**Arabidopsis thaliana ABC1K8 Protein ACTIVITY OF BC1 COMPLEX KINASE 8, chloroplastic**

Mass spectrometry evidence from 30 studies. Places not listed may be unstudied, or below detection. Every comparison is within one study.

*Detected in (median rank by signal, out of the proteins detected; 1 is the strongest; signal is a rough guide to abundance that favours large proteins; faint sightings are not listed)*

  leaf epidermis [no. 1300 of 3700 (1 study)]
  rosette [no. 1500 of 3800 (3 studies, 760 to 2300)]
  leaf epidermis (Arabidopsis thaliana with Fusarium graminearum) [no. 1500 of 3600 (1 study)]
  leaf [no. 1500 of 3100 (5 studies, 1400 to 2900)]
  shoot [no. 1900 of 4400 (5 studies, 1400 to 2200)]
  seedling [no. 1900 of 3800 (9 studies, middle half 1800 to 2300)]
  whole plant [no. 2300 of 4600 (5 studies, 1800 to 5800)]

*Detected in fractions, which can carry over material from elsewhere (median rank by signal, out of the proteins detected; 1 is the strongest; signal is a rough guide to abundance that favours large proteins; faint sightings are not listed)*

  leaf, chloroplasts [no. 290 of 1400 (1 study)]
  shoot, thylakoids [no. 420 of 2600 (1 study)]

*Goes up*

  72 h white light vs 0 h (etiolated), in whole seedlings of Arabidopsis thaliana Col-0 grown 3 days in the dark: 2.6× (n=3)
  96 h white light vs 0 h (etiolated), in whole seedlings of Arabidopsis thaliana Col-0 grown 3 days in the dark: 3.4× (n=3)

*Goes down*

  bpg2 mutant with heterozygous uS10c deletion vs wild type, in 3-day-old Arabidopsis thaliana seedlings: 5× (n=3)
  150 mM NaCl for 2 days vs untreated, in Col-0, in seedlings of Arabidopsis thaliana Col-0: 1.6× (n=3)
  cycloheximide (24 h) vs no cycloheximide (24 h), wild type, in 15-day-old Arabidopsis thaliana Col-0 seedlings grown on MS agar with 1% sucrose: 2× (n=5)
  lincomycin vs untreated, in Col-0, in 6-day-old Arabidopsis thaliana Col-0 seedlings: 7× (n=3)
  lincomycin vs untreated, in gun1-102 mutant, in 6-day-old Arabidopsis thaliana gun1-102 mutant seedlings: 3.4× (n=3)
  var1-1 mutant vs wild type, under cold stress at 12 °C, in whole Arabidopsis thaliana plants: 3.3× (n=3)
  carbon starvation vs control with carbon, in Arabidopsis thaliana Col-0 plants: 6.7× (n=4)
  carbon starvation vs control with carbon, in atg5 knockout, in Arabidopsis thaliana plants: 7.1× (n=4)

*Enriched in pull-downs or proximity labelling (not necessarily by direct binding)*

  AHA-labelled click enrichment vs no-AHA control, in click-enriched newly synthesized proteins from Arabidopsis thaliana seedlings: 2× (n=4)